Drosophila melanogaster Dmel\CG8066 (GEO08281p1) [Q9VFI3]

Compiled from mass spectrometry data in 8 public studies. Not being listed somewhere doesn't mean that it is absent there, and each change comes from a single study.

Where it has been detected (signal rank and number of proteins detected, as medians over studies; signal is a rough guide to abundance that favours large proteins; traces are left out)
- larva [rank 1600 of 5100 (2 studies, 1500 to 1700)]
- prepupa [rank 2100 of 6900 (1 study)]
- head [rank 2100 of 5300 (3 studies, 2000 to 2500)]
- midgut [rank 1500 of 2400 (1 study)]
- testis [rank 2800 of 5700 (1 study)]

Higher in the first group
- salm knockdown vs wild type, in indirect flight muscles of adult Drosophila melanogaster: 4.5x (n=2)
- POLγ exonuclease-deficient mtDNA mutator vs tamas wild-type control, in whole third instar Drosophila melanogaster larvae: 1.5x (n=4)

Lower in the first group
- heterozygous atg2 mutation vs mtDNA mutator alone, in whole third instar Drosophila melanogaster larvae: 1.6x (n=4)

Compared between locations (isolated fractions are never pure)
- jump muscle vs flight muscle, in Drosophila melanogaster: 2.4x higher (n=2)